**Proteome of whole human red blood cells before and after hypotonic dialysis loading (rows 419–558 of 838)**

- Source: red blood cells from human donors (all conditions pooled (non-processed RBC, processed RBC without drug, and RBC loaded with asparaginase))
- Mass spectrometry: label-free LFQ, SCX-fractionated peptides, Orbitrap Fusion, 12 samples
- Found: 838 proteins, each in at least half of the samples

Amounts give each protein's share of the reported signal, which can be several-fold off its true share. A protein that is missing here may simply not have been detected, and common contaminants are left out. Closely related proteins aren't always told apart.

gene_name	protein_id	description	abundance (ppm)
ACYP1	P07311	Acylphosphatase-1	23
GSTT1	P30711	Glutathione S-transferase theta-1	23
GNPDA1	P46926	Glucosamine-6-phosphate deaminase 1	23
LANCL2	Q9NS86	LanC-like protein 2	22
HSPB1	P04792	Heat shock protein beta-1	22
PSMD8	P48556	26S proteasome non-ATPase regulatory subunit 8	22
CUL5	Q93034	Cullin-5	22
PPP6R1	Q9UPN7	Serine/threonine-protein phosphatase 6 regulatory subunit 1	22
SUGT1	Q9Y2Z0	Protein SGT1 homolog	22
PPM1A	P35813	Protein phosphatase 1A	22
NUDCD2	Q8WVJ2	NudC domain-containing protein 2	22
YWHAH	Q04917	14-3-3 protein eta	22
MYL4	P12829	Myosin light chain 4	21
GABARAPL2	P60520	Gamma-aminobutyric acid receptor-associated protein-like 2	21
PREP	P48147	Prolyl endopeptidase	21
PPP5C	P53041	Serine/threonine-protein phosphatase 5	21
PITPNB	P48739	Phosphatidylinositol transfer protein beta isoform	21
EIF2S3/EIF2S3B	P41091	Eukaryotic translation initiation factor 2 subunit 3	20
C2orf88	Q9BSF0	Small membrane A-kinase anchor protein	20
TBCEL	Q5QJ74	Tubulin-specific chaperone cofactor E-like protein	20
LPIN2	Q92539	Phosphatidate phosphatase LPIN2	20
ERMAP	Q96PL5	Erythroid membrane-associated protein	20
GPX4	P36969	Phospholipid hydroperoxide glutathione peroxidase GPX4	20
ANKFY1	Q9P2R3	Rabankyrin-5	20
PCBD2	Q9H0N5	Pterin-4-alpha-carbinolamine dehydratase 2	20
NAE1	Q13564	NEDD8-activating enzyme E1 regulatory subunit	20
PCBP1	Q15365	Poly(rC)-binding protein 1	20
COPS7A	Q9UBW8	COP9 signalosome complex subunit 7a	20
RHAG	Q02094	Ammonium transporter Rh type A	19
PPP2R1B	P30154	Serine/threonine-protein phosphatase 2A 65 kDa regulatory subunit A beta isoform	19
CD59	P13987	CD59 glycoprotein	19
COASY	Q13057	Bifunctional coenzyme A synthase	19
NANS	Q9NR45	N-acetylneuraminate-9-phosphate synthase	19
ENDOD1	O94919	Endonuclease domain-containing 1 protein	19
XPNPEP1	Q9NQW7	Xaa-Pro aminopeptidase 1	19
STAT5B/STAT5A	P51692	Signal transducer and activator of transcription 5B	18
AKR1A1	P14550	Aldo-keto reductase family 1 member A1	18
IDH1	O75874	Isocitrate dehydrogenase [NADP] cytoplasmic	18
TMBIM1	Q969X1	Protein lifeguard 3	18
YKT6	O15498	Synaptobrevin homolog YKT6	18
STAM	Q92783	Signal transducing adapter molecule 1	18
PSMG1	O95456	Proteasome assembly chaperone 1	18
EIF3J	O75822	Eukaryotic translation initiation factor 3 subunit J	17
DHX9	Q08211	ATP-dependent RNA helicase A	17
TTLL12	Q14166	Tubulin--tyrosine ligase-like protein 12	17
DNPEP	Q9ULA0	Aspartyl aminopeptidase	17
RTCA	O00442	RNA 3'-terminal phosphate cyclase	17
EIF4B	P23588	Eukaryotic translation initiation factor 4B	17
GNB1	P62873	Guanine nucleotide-binding protein G(I)/G(S)/G(T) subunit beta-1	17
GNG5	P63218	Guanine nucleotide-binding protein G(I)/G(S)/G(O) subunit gamma-5	17
COPS6	Q7L5N1	COP9 signalosome complex subunit 6	17
FAF1	Q9UNN5	FAS-associated factor 1	17
CZIB	Q9NWV4	CXXC motif containing zinc binding protein	17
UBE2D3/UBE2D2	P61077	Ubiquitin-conjugating enzyme E2 D3	17
IMPA1	P29218	Inositol monophosphatase 1	16
RIC8A	Q9NPQ8	Chaperone Ric-8A	16
RAB7A	P51149	Ras-related protein Rab-7a	16
ASAP1	Q9ULH1	Arf-GAP with SH3 domain, ANK repeat and PH domain-containing protein 1	16
RRM1	P23921	Ribonucleoside-diphosphate reductase large subunit	16
DCXR	Q7Z4W1	L-xylulose reductase	16
WDR77	Q9BQA1	Methylosome protein WDR77	16
PTRHD1	Q6GMV3	Putative peptidyl-tRNA hydrolase PTRHD1	16
TBC1D24	Q9ULP9	TBC1 domain family member 24	16
RAB8A	P61006	Ras-related protein Rab-8A	16
THOP1	P52888	Thimet oligopeptidase	15
SLC40A1	Q9NP59	Ferroportin	15
UBA3	Q8TBC4	NEDD8-activating enzyme E1 catalytic subunit	15
UFM1	P61960	Ubiquitin-fold modifier 1	15
EIF5	P55010	Eukaryotic translation initiation factor 5	15
OPTN	Q96CV9	Optineurin	15
MYL12A/MYL12B/MYL9	P19105	Myosin regulatory light chain 12A	15
THG1L	Q9NWX6	Probable tRNA(His) guanylyltransferase	15
HSPA5	P11021	Endoplasmic reticulum chaperone BiP	15
CDK2	P24941	Cyclin-dependent kinase 2	15
VPS4A	Q9UN37	Vacuolar protein sorting-associated protein 4A	15
BID	P55957	BH3-interacting domain death agonist	15
ASL	P04424	Argininosuccinate lyase	15
CPNE1	Q99829	Copine-1	15
COPS8	Q99627	COP9 signalosome complex subunit 8	15
SGTA	O43765	Small glutamine-rich tetratricopeptide repeat-containing protein alpha	14
EEF1A1/EEF1A1P5/EEF1A2	P68104	Elongation factor 1-alpha 1	14
RGS10	O43665	Regulator of G-protein signaling 10	14
ANP32A	P39687	Acidic leucine-rich nuclear phosphoprotein 32 family member A	14
ATP6V1H	Q9UI12	V-type proton ATPase subunit H	14
DHRS11	Q6UWP2	Dehydrogenase/reductase SDR family member 11	14
Mgu	P10746	Uroporphyrinogen-III synthase	14
RPLP2	P05387	Large ribosomal subunit protein P2	14
CD58	P19256	Lymphocyte function-associated antigen 3	14
USP7	Q93009	Ubiquitin carboxyl-terminal hydrolase 7	14
TXNDC17	Q9BRA2	Thioredoxin domain-containing protein 17	14
SRXN1	Q9BYN0	Sulfiredoxin-1	14
CNDP2	Q96KP4	Cytosolic non-specific dipeptidase	14
NAXE	Q8NCW5	NAD(P)H-hydrate epimerase	14
PTPN11	Q06124	Tyrosine-protein phosphatase non-receptor type 11	14
TFG	Q92734	Protein TFG	14
AMPD3	Q01432	AMP deaminase 3	13
PURA	Q00577	Transcriptional activator protein Pur-alpha	13
PRPSAP1	Q14558	Phosphoribosyl pyrophosphate synthase-associated protein 1	13
TSNAX	Q99598	Translin-associated protein X	13
CANX	P27824	Calnexin	13
HGS	O14964	Hepatocyte growth factor-regulated tyrosine kinase substrate	13
TPT1	P13693	Translationally-controlled tumor protein	13
NIT1	Q86X76	Deaminated glutathione amidase	13
PDIA3	P30101	Protein disulfide-isomerase A3	13
CLTA	P09496	Clathrin light chain A	13
STX7	O15400	Syntaxin-7	13
RILP	Q96NA2	Rab-interacting lysosomal protein	13
HSP90B1	P14625	Endoplasmin	13
CUTA	O60888	Protein CutA	13
MAP2K2	P36507	Dual specificity mitogen-activated protein kinase kinase 2	13
RAB14	P61106	Ras-related protein Rab-14	13
ATG7	O95352	Ubiquitin-like modifier-activating enzyme ATG7	12
CSTB	P04080	Cystatin-B	12
CALR	P27797	Calreticulin	12
PPP6R3	Q5H9R7	Serine/threonine-protein phosphatase 6 regulatory subunit 3	12
TSG101	Q99816	Tumor susceptibility gene 101 protein	12
PRKAR1A	P10644	cAMP-dependent protein kinase type I-alpha regulatory subunit	12
CHMP2A	O43633	Charged multivesicular body protein 2a	12
DCTN3	O75935	Dynactin subunit 3	12
EHD1	Q9H4M9	EH domain-containing protein 1	12
PPP2R5D	Q14738	Serine/threonine-protein phosphatase 2A 56 kDa regulatory subunit delta isoform	11
ANXA5	P08758	Annexin A5	11
PPCS	Q9HAB8	Phosphopantothenate--cysteine ligase	11
ENOPH1	Q9UHY7	Enolase-phosphatase E1	11
ACOT7	O00154	Cytosolic acyl coenzyme A thioester hydrolase	11
GMFG	O60234	Glia maturation factor gamma	11
KPNA4	O00629	Importin subunit alpha-3	11
WIPI2	Q9Y4P8	WD repeat domain phosphoinositide-interacting protein 2	11
IGBP1	P78318	Immunoglobulin-binding protein 1	11
ADISSP	Q9GZN8	Adipose-secreted signaling protein	11
ATP6V1D	Q9Y5K8	V-type proton ATPase subunit D	11
AARS1	P49588	Alanine--tRNA ligase, cytoplasmic	11
GLMN	Q92990	Glomulin	11
DNAJC9	Q8WXX5	DnaJ homolog subfamily C member 9	11
CRKL	P46109	Crk-like protein	11
SEC14L2	O76054	SEC14-like protein 2	11
EHBP1L1	Q8N3D4	EH domain-binding protein 1-like protein 1	11
CYRIB	Q9NUQ9	CYFIP-related Rac1 interactor B	10
EIF4A2	Q14240	Eukaryotic initiation factor 4A-II	10
REXO2	Q9Y3B8	Oligoribonuclease, mitochondrial	9.9